## Protein content of mitochondria isolated from wild-type human HEK293 cells (1 to 479 of 2877)

Mitochondria were isolated from unmodified human HEK293 cells, and their proteins were digested and measured by label-free mass spectrometry. These cells serve as the parental reference for a study of OCIAD2, a mitochondrial protein proposed to help assemble respiratory complex III.

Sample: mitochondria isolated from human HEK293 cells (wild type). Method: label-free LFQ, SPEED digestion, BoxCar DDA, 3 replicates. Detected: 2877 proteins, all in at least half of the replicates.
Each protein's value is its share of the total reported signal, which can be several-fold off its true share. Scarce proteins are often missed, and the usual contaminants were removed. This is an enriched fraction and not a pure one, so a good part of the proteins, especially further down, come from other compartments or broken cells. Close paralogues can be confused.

HSPD1: 4%; ATP5F1B: 2.7%; MDH2: 1.9%; ACTG1: 1.8%; ATP5F1A: 1.4%; HSPA9: 1.2%; SHMT2: 0.97%; PHB1: 0.97%; LRPPRC: 0.92%; HSPA1B/HSPA1A: 0.91%; C1QBP: 0.9%; HSPE1: 0.9%.
PHB2: 0.84%; EEF1A1/EEF1A1P5: 0.84%; ACTN4: 0.82%; HSP90B1: 0.79%; VDAC1: 0.71%; LRRC59: 0.66%; SPTAN1: 0.64%; H4C1: 0.62%; ALDH18A1: 0.56%; FLNA: 0.54%; SLC25A6: 0.53%; P4HB: 0.51%.
TUFM: 0.5%; MYH10: 0.49%; SPTBN1: 0.48%; IMMT: 0.46%; MYH9: 0.46%; PDIA3: 0.46%; H2AC18/H2AC14/H2AC12/…: 0.45%; H2BC13/H2BC14/H2BC15/…: 0.45%; ALDOA: 0.43%; HSPA5: 0.42%; FASN: 0.41%; GAPDH: 0.39%.
ETFA: 0.38%; PRDX4: 0.37%; GANAB: 0.37%; HADHA: 0.37%; EZR: 0.36%; CLTC: 0.35%; PDIA6: 0.35%; TUBB4B: 0.35%; IQGAP1: 0.34%; SDHA: 0.34%; ATP1A1: 0.34%; RPN1: 0.32%.
CALR: 0.32%; OAT: 0.32%; PKM: 0.32%; AK2: 0.31%; HSP90AB1: 0.3%; VDAC2: 0.3%; TRAP1: 0.3%; ACO2: 0.3%; GOT2: 0.3%; TUBA1B/TUBA4A: 0.29%; EEF2: 0.29%; UQCRC1: 0.29%.
LONP1: 0.28%; CANX: 0.28%; PRDX3: 0.28%; HSD17B10: 0.28%; TIMM50: 0.27%; MYL6: 0.27%; ANXA2/ANXA2P2: 0.26%; DYNC1H1: 0.26%; MT-CO2: 0.25%; DLD: 0.24%; CKAP4: 0.24%; AIFM1: 0.24%.
EIF5A/EIF5AL1: 0.24%; CCT2: 0.23%; ATAD3A: 0.23%; YWHAE: 0.23%; SERPINH1: 0.22%; CKB: 0.22%; CFL1: 0.22%; CCT6A: 0.22%; PITRM1: 0.22%; KTN1: 0.21%; ANXA6: 0.21%; HADH: 0.21%.
ENO1: 0.21%; CYB5R3: 0.21%; UQCRC2: 0.2%; IARS2: 0.2%; NDUFS1: 0.2%; ECHS1: 0.2%; ME2: 0.2%; PARP1: 0.2%; GATD3: 0.19%; TXNDC5: 0.19%; PPIB: 0.19%; CS: 0.19%.
PSAP: 0.19%; GLUD1/GLUD2: 0.18%; UQCRH: 0.18%; ATP5F1C: 0.17%; DDOST: 0.17%; NDUFA5: 0.17%; ATP2A2: 0.17%; IDH3B: 0.17%; HSPA8: 0.17%; DHX30: 0.17%; RPL7: 0.17%; CCT5: 0.16%.
ACAT1: 0.16%; ACTA1/ACTC1/ACTG2/…: 0.16%; COX5A: 0.16%; LAMP2: 0.16%; H3C15: 0.16%; SLC3A2: 0.16%; PDIA4: 0.16%; VIM: 0.16%; HSD17B4: 0.15%; LETM1: 0.15%; CALM3/CALM2/CALM1: 0.15%; ETFB: 0.15%.
HYOU1: 0.15%; TUBB: 0.14%; H1-4: 0.14%; SLC25A5: 0.14%; CCT3: 0.14%; KPNB1: 0.14%; RPN2: 0.14%; PRDX1: 0.14%; TIMM44: 0.14%; NDUFA8: 0.14%; PPIA: 0.14%; RPLP2: 0.14%.
VCP: 0.14%; SFXN1: 0.14%; YARS2: 0.14%; Mitochondrial dicarboxylate carrier (B4DLN1): 0.14%; KRT8: 0.13%; TOMM40: 0.13%; RPL17: 0.13%; FLOT2: 0.13%; SLC25A3: 0.13%; AGK: 0.13%; TOMM70: 0.13%; EPB41L2: 0.13%.
HSP90AA1: 0.13%; TBRG4: 0.13%; HADHB: 0.13%; AGPS: 0.13%; RAP1A: 0.13%; RPS12: 0.13%; CYC1: 0.13%; SLC25A11: 0.13%; GNB1: 0.12%; ATP5PO: 0.12%; RPS7: 0.12%; STOML2: 0.12%.
CTNNA1: 0.12%; DAP3: 0.12%; NPM1: 0.12%; ANXA5: 0.12%; CCT4: 0.12%; RPSA: 0.12%; PMPCA: 0.12%; CCT8: 0.12%; PRKDC: 0.12%; DDX3X: 0.12%; IDH3A: 0.11%; SND1: 0.11%.
IRS4: 0.11%; CALU: 0.11%; ATP5PB: 0.11%; PRKCSH: 0.11%; SCRIB: 0.11%; TOMM22: 0.11%; SSBP1: 0.11%; HK1: 0.11%; GCN1: 0.11%; DARS2: 0.11%; OPA1: 0.11%; AHNAK: 0.11%.
IDH2: 0.11%; DLAT: 0.11%; SOD2: 0.11%; PDHA1: 0.11%; SLC25A13: 0.11%; RCN1: 0.1%; LDHB: 0.1%; JUP: 0.1%; UQCRFS1/UQCRFS1P1: 0.1%; EEF1G: 0.1%; TAGLN2: 0.1%; AFG3L2: 0.1%.
PMPCB: 0.1%; ATP5PD: 0.1%; MYO1C: 0.1%; CTSD: 0.1%; RPS27A/UBC: 0.099%; RPS3A: 0.099%; ESYT1: 0.099%; EIF4A1: 0.099%; GPD2: 0.098%; NDUFS2: 0.098%; PLS3: 0.098%; TLN1: 0.098%.
MRPS22: 0.097%; ECH1: 0.097%; COX4I1: 0.097%; RPL12: 0.097%; RPL4: 0.097%; CCT7: 0.097%; HEXB: 0.097%; MYO1B: 0.096%; MSN: 0.096%; SEPTIN2: 0.095%; SLC1A5: 0.095%; NME2: 0.095%.
NDUFS3: 0.095%; MIF: 0.095%; NNT: 0.094%; SAMM50: 0.094%; GPI: 0.094%; CNPY2: 0.094%; BSG: 0.093%; ACAA2: 0.093%; TACO1: 0.093%; MYO1D: 0.092%; CTNND1: 0.092%; FLOT1: 0.091%.
SDHB: 0.091%; LMAN1: 0.091%; HNRNPK: 0.091%; KRT18: 0.091%; RPS10/RPS10P5: 0.091%; POLRMT: 0.091%; SLC25A1: 0.091%; MTHFD1L: 0.091%; TIMM13: 0.089%; ITGB1: 0.088%; RPS13: 0.088%; PRDX5: 0.087%.
PDHB: 0.086%; TFAM: 0.086%; XRCC6: 0.086%; RPL3: 0.085%; HDLBP: 0.085%; UGGT1: 0.084%; YWHAZ: 0.084%; FECH: 0.083%; MTHFD2: 0.083%; CKMT1A: 0.083%; RACK1: 0.083%; TCP1: 0.082%.
PNPT1: 0.082%; PTCD3: 0.081%; NDUFV1: 0.081%; COX6B1: 0.081%; POLDIP2: 0.08%; RPL10A: 0.08%; MYO6: 0.079%; RPL6: 0.078%; RPS4X: 0.078%; GDI2: 0.078%; PTCD1: 0.078%; CD81: 0.078%.
NDUFA9: 0.077%; ACTN1: 0.077%; AARS2: 0.077%; LAP3: 0.077%; RPS3: 0.077%; RPLP1: 0.077%; MTHFD1: 0.076%; ALDH1B1: 0.076%; VDAC3: 0.075%; HNRNPA1: 0.075%; FH: 0.075%; TPI1: 0.075%.
MYL12A/MYL12B/MYL9: 0.074%; PPP2R1A: 0.074%; ATP2B1: 0.073%; MRPS35: 0.073%; NOMO3/NOMO2: 0.072%; LDHA: 0.072%; MRPL4: 0.072%; SEPTIN7: 0.071%; MTX2: 0.071%; OGDH: 0.071%; NUDT19: 0.071%; GLS: 0.071%.
RAB7A: 0.071%; PHGDH: 0.07%; HMGB1/HMGB1P1: 0.07%; HACD3: 0.07%; EPB41L3: 0.07%; NDUFAB1: 0.07%; PA2G4: 0.069%; MRPL37: 0.069%; RPS5: 0.069%; GSTK1: 0.069%; ZMPSTE24: 0.069%; SARS2: 0.068%.
BASP1: 0.068%; CAD: 0.067%; ECI2: 0.066%; RPS2: 0.066%; BANF1: 0.066%; NDUFAF4: 0.066%; ACAD9: 0.066%; EEF1B2: 0.066%; HNRNPA2B1: 0.065%; H2AC1/H2AX: 0.065%; ABCD3: 0.064%; HDHD5: 0.064%.
RPL7A: 0.064%; SLIRP: 0.064%; PABPC1: 0.064%; SYNCRIP: 0.064%; MOGS: 0.064%; MRPL44: 0.063%; NAP1L1: 0.063%; GFM1: 0.063%; EEF1D: 0.063%; FLNB: 0.063%; SOD1: 0.063%; LGALS3BP: 0.062%.
IDH3G: 0.062%; PRDX2: 0.062%; GNAI2: 0.062%; RPLP0/RPLP0P6: 0.062%; AFDN: 0.062%; TOMM20: 0.062%; TSFM: 0.062%; MRPS7: 0.062%; COX7A2: 0.062%; ISOC2: 0.062%; CLPX: 0.061%; LMAN2: 0.061%.
FAM136A: 0.061%; ATAD1: 0.061%; PGAM5: 0.061%; TFRC: 0.06%; NDUFA13: 0.06%; CPOX: 0.06%; PPP1CA: 0.06%; RPL23: 0.06%; PLD3: 0.06%; ALCAM: 0.059%; RPS9: 0.059%; ATP1B3: 0.059%.
NDUFS8: 0.059%; TARS2: 0.059%; COMT: 0.058%; EMC1: 0.058%; MMUT: 0.058%; GRSF1: 0.058%; CKAP5: 0.058%; PGK1: 0.057%; FAF2: 0.057%; RPS8: 0.057%; PFN1: 0.057%; XRCC5: 0.057%.
SCP2: 0.056%; NUCB2: 0.055%; DKFZp686J1372: 0.055%; CREG1: 0.055%; SEC63: 0.055%; TMED10: 0.055%; ACSL3: 0.055%; TUBB8: 0.054%; RAB5C: 0.054%; VAPA: 0.054%; ARL8B: 0.054%; DBN1: 0.054%.
MTX1: 0.054%; PRDX6: 0.053%; MACF1: 0.052%; RAB10: 0.052%; RPL22: 0.052%; PRCP: 0.052%; RPL14: 0.052%; PYCR2: 0.052%; MACROH2A1: 0.052%; MRPS27: 0.052%; NIPSNAP1: 0.052%; YWHAQ: 0.052%.
GLRX5: 0.051%; RCN2: 0.051%; GRPEL1: 0.051%; SEPTIN11: 0.051%; AK4: 0.051%; MRPS23: 0.051%; OSBPL8: 0.05%; CCDC47: 0.05%; HIBCH: 0.05%; HNRNPC: 0.05%; RPL9: 0.05%; ERO1A: 0.05%.
SERBP1: 0.05%; ALDH7A1: 0.049%; CPVL: 0.049%; MRPL10: 0.048%; ATP6V1A: 0.048%; NCLN: 0.048%; DSG2: 0.048%; TMEM43: 0.048%; IGF2BP1: 0.048%; GOLGB1: 0.048%; RPL8: 0.047%; AP2A1: 0.047%.
CHCHD3: 0.047%; EPHX1: 0.047%; NDUFA10: 0.047%; CASK: 0.047%; HNRNPU: 0.046%; TMX1: 0.046%; NSDHL: 0.046%; NDUFB10: 0.046%; POR: 0.046%; ATAD3B: 0.046%; PCK2: 0.046%; PGRMC1: 0.046%.
EPRS1: 0.046%; CTNNB1: 0.046%; GNAS: 0.045%; PPT1: 0.045%; NT5DC2: 0.045%; ABHD11: 0.045%; MRPL46: 0.045%; FDXR: 0.045%; FASTKD2: 0.045%; MRPS34: 0.045%; ACLY: 0.045%; CNP: 0.044%.
HINT2: 0.044%; GGH: 0.044%; PPA2: 0.044%; RPL24: 0.044%; UFL1: 0.044%; DNM2: 0.044%; MRPS9: 0.044%; CPNE3: 0.044%; ATP5PF: 0.044%; ERP29: 0.043%; AP2B1: 0.043%; MRPS31: 0.043%.
IPO5: 0.043%; MRPL45: 0.043%; PDLIM1: 0.043%; DHX9: 0.043%; NUCB1: 0.043%; GLDC: 0.043%; HSD17B12: 0.042%; RPS20: 0.042%; ACADVL: 0.042%; UBA1: 0.041%; CLIC4: 0.041%; MRPL47: 0.041%.
UTRN: 0.041%; MIA3: 0.041%; PPIF: 0.041%; FKBP4: 0.041%; RPL10: 0.041%; IQGAP2: 0.041%; MRPL38: 0.041%; ANXA11: 0.041%; CPD: 0.041%; AASS: 0.041%; RAB11B: 0.04%; ATP5F1D: 0.04%.
DNAJA3: 0.04%; CYB5R1: 0.04%; PTK7: 0.04%; MRPL19: 0.04%; RAB9A: 0.04%; MRPL15: 0.04%; RACGAP1: 0.039%; SFPQ: 0.039%; PALS2: 0.039%; SEC22B: 0.039%; ENPP1: 0.039%.

Mitochondrial matrix chaperones (HSPD1, HSPA9, HSPE1), ATP synthase F1 subunits, malate dehydrogenase and the prohibitins are among the most abundant proteins. The preparation is a crude fraction: cytoskeletal proteins (actin, spectrins, filamin, non-muscle myosins), ER-resident proteins (endoplasmin, BiP, protein disulfide-isomerases, calreticulin) and histones also rank high, so not every listed protein is mitochondrial.